Title: CPTP (Ceramide-1-phosphate transfer protein) in Homo sapiens

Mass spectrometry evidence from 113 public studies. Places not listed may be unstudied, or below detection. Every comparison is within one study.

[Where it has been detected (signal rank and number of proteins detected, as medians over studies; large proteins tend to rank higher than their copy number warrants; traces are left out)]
  Merkel cell carcinoma xenograft tumor (Homo sapiens with Mus musculus) — no. 2300 of 11000 (1 study)
  sperm — no. 1500 of 4000 (7 studies, 1000 to 2700)
  lung endothelial cells — no. 2600 of 8500 (1 study)
  kidney endothelial cells — no. 2600 of 8500 (1 study)
  blood outgrowth endothelial cells — no. 2700 of 8300 (1 study)
  left ventricle myocardium — no. 1700 of 2800 (1 study)
  liver endothelial cells — no. 3000 of 8400 (1 study)
  skin organoid epidermis — no. 2800 of 7100 (1 study)
  aortic endothelial cells — no. 3000 of 8600 (1 study)
  brain endothelial cells — no. 3100 of 8500 (1 study)
  cardiac endothelial cells — no. 3100 of 8400 (1 study)
  skin — no. 2100 of 3400 (1 study)
  PC-3 cells — no. 3300 of 7200 (4 studies, 2600 to 5000)
  HMC3 cells — no. 3500 of 8200 (1 study)
  neural progenitor cells — no. 3100 of 5700 (1 study)
  pancreatic cancer cells — no. 3500 of 7000 (2 studies, 3300 to 3600)
  1321N1 cells — no. 4400 of 11000 (1 study)
  double-positive cells — no. 3200 of 5800 (1 study)
  skeletal muscle — no. 2900 of 4600 (2 studies, 2800 to 2900)
  soleus muscle — no. 2900 of 4700 (2 studies, 2300 to 3400)
  organotypic epidermis — no. 3500 of 6700 (1 study)
  dermal microvascular endothelial cells — no. 3500 of 6500 (1 study)
  heart left ventricle — no. 3200 of 5500 (3 studies, 2000 to 3700)
  Ramos cells — no. 3600 of 6800 (1 study)
  SK-MEL-28 cells — no. 4600 of 11000 (1 study)
  pancreatic duct-like organoids — no. 2900 of 4200 (1 study)
  BLM cells — no. 3900 of 7700 (1 study)
  neurons — no. 3400 of 5800 (1 study)
  heart — no. 3000 of 4400 (1 study)
  A431 cells — no. 4000 of 7900 (1 study)
  LNCaP cells — no. 4000 of 7700 (2 studies, 3800 to 4100)
  hepatocytes — no. 3100 of 4500 (1 study)
  myocardium — no. 3600 of 6000 (1 study)
  left ventricle — no. 3800 of 6700 (2 studies, 3600 to 4100)
  kidney cortex — no. 3700 of 6200 (1 study)
  interventricular septum — no. 3400 of 5400 (1 study)
  K029A cells — no. 3800 of 6600 (1 study)
  prostate cancer cells — no. 4600 of 9600 (1 study)
  LPS141 cells — no. 4300 of 8200 (1 study)
  A549 cells — no. 4200 of 7900 (1 study)
  GAMG cells — no. 3900 of 6600 (1 study)
  glioma stem cells — no. 4100 of 7000 (1 study)
  telencephalic organoids — no. 3700 of 5900 (1 study)
  KM12C cells — no. 4000 of 6800 (1 study)
  jejunal enterocytes — no. 3800 of 6200 (1 study)
  PANC-1 cells — no. 4500 of 8400 (3 studies, 4100 to 5200)
  22Rv1 cells — no. 3900 of 6100 (2 studies, 3000 to 4900)
  MFM223 and MDA-MB-231 cells — no. 4200 of 6900 (1 study)
  MCF7 cells — no. 4500 of 7800 (1 study)
  endothelial colony forming cells — no. 4600 of 8300 (1 study)
  HEK293T cells — no. 4600 of 8100 (3 studies, 4400 to 5700)
  SK-MEL-2 cells — no. 4600 of 8000 (1 study)
  HEK293 cells — no. 4900 of 9000 (3 studies, 2800 to 6600)
  LNCaP AI cells — no. 4300 of 6700 (1 study)
  NCI-H1568 cells — no. 4500 of 7200 (1 study)
  SaOS-2 cells — no. 4400 of 7000 (1 study)
  NCI-H1975 cells — no. 4800 of 7900 (1 study)
  OECM-1 cells — no. 4400 of 6700 (1 study)
  cerebral cortex — no. 4200 of 6200 (2 studies, 3800 to 4700)
  Jurkat cells — no. 4300 of 6200 (1 study)
  QBI-293 cells — no. 4500 of 7000 (1 study)
  MCF10A cells — no. 4700 of 7300 (2 studies, 4300 to 5000)
  MDA-MB-468 cells — no. 5700 of 11000 (1 study)
  giant cell tumor of bone cells — no. 4600 of 7000 (1 study)
  bone marrow mesenchymal stem cells — no. 4600 of 7100 (1 study)
  NCI-H2030 cells — no. 5000 of 7900 (1 study)
  OV81.2 cells — no. 4700 of 7200 (1 study)
  osteosarcoma cells — no. 4700 of 7100 (1 study)
  SK-MEL-147 cells — no. 5000 of 8000 (1 study)
  K562 cells — no. 4900 of 7700 (3 studies, 4700 to 5700)
  HMy2.C1R cells — no. 5000 of 7700 (1 study)
  DLD-1 cells — no. 5300 of 8900 (3 studies, 4200 to 6100)
  MM.1S cells — no. 4800 of 7000 (3 studies, 4300 to 5400)
  induced pluripotent stem cells — no. 5100 of 7900 (1 study)
  MelJuSo cells — no. 4700 of 6700 (1 study)
  prostate cancer organoids — no. 4900 of 7100 (1 study)
  U2OS cells — no. 5500 of 8700 (1 study)
  lymphoma cell lines — no. 5700 of 9100 (1 study)
  NCI-H660 cells — no. 5800 of 9500 (1 study)
  melanoma cells — no. 5200 of 7400 (1 study)
  prefrontal cortex — no. 5600 of 8500 (1 study)
  head and neck squamous cell carcinoma tumor — no. 5900 of 9200 (1 study)
  A375 cells — no. 5900 of 9000 (1 study)
  SW480 cells — no. 5800 of 8800 (2 studies)
  SH-SY5Y cells — no. 5700 of 8400 (1 study)
  iPSC-derived macrophages — no. 6000 of 9100 (1 study)
  HCT116 cells — no. 6000 of 9000 (3 studies, 3900 to 7200)
  LS180 cells — no. 6600 of 11000 (1 study)
  PSN1 cells — no. 6000 of 8900 (1 study)
  MDA-MB-231 cells — no. 6200 of 9500 (2 studies, 5800 to 6600)
  Huh7 cells — no. 6800 of 11000 (1 study)

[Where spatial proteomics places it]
  cytosol — U2OS cells, HEK293 cells

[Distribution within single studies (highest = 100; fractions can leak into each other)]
  autonomic ganglia cancer cell lines 100, thyroid cancer cells 57, haematopoietic and lymphoid cancer cell lines 49, breast cancer cell lines 47, down to soft tissue cancer cell lines 26
  A431 cells 100, BLM cells 98, LPS141 cells 89, MCF7 cells 76, down to Jurkat cells 18

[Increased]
  human Calu-3 cells; SARS-CoV-2 infection (24 h) vs mock: 1.5× (n=3)
  human DLD-1 colorectal cancer cells; WEHI-092 (10 µM, 6 h) vs DMSO: 1.6× (n=5)
  human DLD-1 colorectal adenocarcinoma cells; WEHI-092 (6 h) vs DMSO: 1.6× (n=5)
  embryoid bodies differentiated from human HS980 embryonic stem cells vs human HS980 embryonic stem cells; embryoid body differentiation vs undifferentiated stem cells: 2× (n=3)
  human HCT116 cells with auxin-inducible degron-tagged UPF1; auxin-induced UPF1 depletion (24 h) vs DMSO: 2× (n=4)
  NP-40-soluble fraction of human IMR90 lung fibroblasts; replicative senescent vs proliferative, both ATP-supplemented: 2.4× (n=4)
  human hiPSC-derived Ngn2-induced neurons vs human hiPSCs; Ngn2-induced neurons (18 days) vs hiPSCs: 4.1× (n=2)
  human iPSC-derived cardiomyocytes; day 60 vs day 5 of maturation, cTnC D65A mutant: 6× (n=3)
  human induced pluripotent stem cells differentiated into keratinocytes in culture; day 17 of differentiation vs day 0: 2.6× (n=5)
  human KOLF2.1J iPSCs differentiated into neurons in culture; day 10 of neuronal differentiation vs undifferentiated iPSCs: 2.6× (n=5)
  human KOLF2.1J iPSCs differentiated into neurons in culture; day 14 of neuronal differentiation vs undifferentiated iPSCs: 2.4× (n=5)
  human KOLF2.1J iPSCs differentiated into neurons in culture; day 21 of neuronal differentiation vs undifferentiated iPSCs: 2.4× (n=5)
  human jejunal enteroids derived from adult stem cells; apical-out suspension culture vs Matrigel culture, both in differentiation medium for 6 days: 3.3× (n=4)
  human PC3 prostate cancer cells vs human RWPE-1 benign prostate epithelial cells; PC3 prostate cancer cells vs benign RWPE-1 cells, both in MEM: 2.2× (n=3)
  human RPE1 cells arrested in G1 with palbociclib; enlarged cells vs contact-inhibited cells, both in palbociclib for 6 days: 1.3× (n=3)
  human SH-SY5Y neuroblastoma cells; differentiated vs undifferentiated, wild type: quantified only in Diff WT (n=3)
  human SK-HEP-1 hepatocellular carcinoma cells; 3D culture vs 2D culture: 1.7× (n=4)

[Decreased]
  embryoid bodies differentiated from human H9 embryonic stem cells vs human H9 embryonic stem cells; embryoid body differentiation vs undifferentiated stem cells: 1.3× (n=3)
  human HEK293 cells; BI03058451 (1 µM, 24 h) vs DMSO: 1.4× (n=3)
  human HEK293 cells; cycloheximide (100 µg/ml, 24 h) vs DMSO: 1.4× (n=3)
  human HEK293 cells; CC-885 (1 µM, 24 h) vs DMSO: 1.5× (n=3)
  human HEK cells with inducible His-tagged AFG3L2; doxycycline-induced AFG3L2 E408Q vs uninduced (DMSO): 1.7× (n=5)
  human HepG2 hepatoma cells; diclofenac vs DMSO vehicle: 2.1× (n=3)
  human HMC3 microglial cells; narciclasine (24 h) vs DMSO: 1.8× (n=3)
  proliferative early-passage human IMR90 lung fibroblasts; serum starvation (0.01% FBS, 1 day) vs complete medium: 1.6× (n=3)
  human induced pluripotent stem cells 201B7 vs human dermal fibroblasts HDF1388 in culture; iPSC 201B7 vs parental dermal fibroblasts: 6.4× (n=3)
  human K029A melanoma cells; chronic BRAF-inhibitor resistant vs parental, both DMSO-treated: 1.7× (n=3)
  liver tissue from patients with hepatocellular carcinoma; hepatocellular carcinoma tumor vs adjacent non-tumor tissue: 1.8× (n=124)
  human LNCaP cells; compound T (48 h) vs DMSO: 1.8× (n=3)
  human MCF7 breast cancer cells; tamoxifen-resistant (TAMR) vs parental, both serum-starved and unstimulated: 1.5× (n=3)
  human PANC-1 pancreatic cancer cells; PRLX-93936 (500 nM, 10 h) vs DMSO: 1.6× (n=3)
  human PC3 cells; compound T (48 h) vs DMSO: 2× (n=3)
  in vitro differentiated human SGBS adipocytes; 10 µM TBBPA vs DMSO (8 days): 2× (n=4)
  in vitro differentiated human SGBS adipocytes; 10 µM TCBPA vs DMSO (8 days): 1.7× (n=4)

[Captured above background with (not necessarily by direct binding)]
  StcE E447D mucin pull-downs from human Capan-2 pancreatic cancer cell lysate vs human Capan-2 pancreatic cancer cell lysate; StcE E447D pull-down vs unenriched lysate: 12× (n=3)

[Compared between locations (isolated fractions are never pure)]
  Homo sapiens; cultured fibroblasts vs cultured keratinocytes: quantified only in fibroblasts (n=5)